Phosphoribosylamine

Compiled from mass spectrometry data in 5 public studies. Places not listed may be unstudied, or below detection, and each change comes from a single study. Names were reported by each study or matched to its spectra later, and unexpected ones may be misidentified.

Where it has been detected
- UOK262 cells (Homo sapiens)	1 study
- prostate tumor xenograft (Homo sapiens with Mus musculus)	1 study
- liver (Mus musculus)	1 study
- fetal heart (Mus musculus)	1 study
- fetal liver (Mus musculus)	1 study
- placenta (Mus musculus)	1 study
- cultured cells (Saccharomyces cerevisiae)	1 study